Cyp2b9, Cytochrome P450 2B9 in Mus musculus [P12790]

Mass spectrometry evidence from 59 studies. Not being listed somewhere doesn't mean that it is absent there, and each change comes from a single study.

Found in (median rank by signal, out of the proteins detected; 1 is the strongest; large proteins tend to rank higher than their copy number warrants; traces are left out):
- liver: no. 1100 of 4900 (51 studies, middle half 680 to 1900)

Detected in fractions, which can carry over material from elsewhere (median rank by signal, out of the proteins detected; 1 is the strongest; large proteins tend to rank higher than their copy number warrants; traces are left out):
- lung, nuclear extract: no. 370 of 7400 (1 study)
- liver, cytoplasm: no. 360 of 6600 (1 study)
- liver, nuclear extract: no. 480 of 6500 (1 study)
- lung, soluble fraction: no. 540 of 1900 (1 study)

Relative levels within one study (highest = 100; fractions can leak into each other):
- lung 100, liver 55, stomach 9

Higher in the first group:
- mitochondria isolated from liver of adult C3H/HeJ mice; DEN-induced tumor vs saline-treated liver: 5.8× (n=8)
- mitochondria isolated from liver of adult C3H/HeJ mice; DEN-induced tumor vs nontumor tissue of DEN-treated mice: 6.2× (n=9)
- liver of mice; liver-specific Lonp1 knockout vs wild type: 3.2× (n=3)
- crude membrane fraction of liver from male C57BL/6J mice; high-fat diet vs low-fat diet: 2.1× (n=3)
- liver of mice; high-fat diet vs low-fat diet: 5.4× (n=5)
- liver of mice; high-fat diet vs normal chow diet: 23× (n=8)

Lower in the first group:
- interscapular brown adipose tissue of mice; high-fat diet vs normal chow diet: 2.3× (n=4)
- liver of C57BL/6N-background mice; Apc/Smad4 intestinal cancer cachexia vs wild-type littermates, females: 2× (n=2)
- liver of BALB/c nude mice; SEKI melanoma xenograft cachexia vs tumour-free controls, females: 2× (n=2)
- liver of mice; HPRT1 DsiRNA lipid nanoparticles vs no lipid nanoparticles, wild type: 2.6× (n=3)
- liver of mice; HPRT1 DsiRNA lipid nanoparticles vs no lipid nanoparticles, LDLR knockout: 1.7× (n=3)
- liver of adult male C57BL/6J mice; high-fat diet vs normal chow diet: 1.8× (n=2)
- livers of adult female mice after 24 h fasting; hepatocyte Tsc1 knockout with RagA GTP vs wild type: 2.2× (n=4)
- liver of mice; treadmill exercise training vs sedentary, both on a high-fat diet: 2.8× (n=8)

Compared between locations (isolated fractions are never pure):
- Mus musculus nuclear extract; kidney vs liver, ZT4: quantified only in Liver ZT4 (n=3)
- Mus musculus nuclear extract; kidney vs liver, ZT10: quantified only in Liver ZT10 (n=3)
- Mus musculus membranes; lung vs liver: quantified only in Liver untreated (n=3)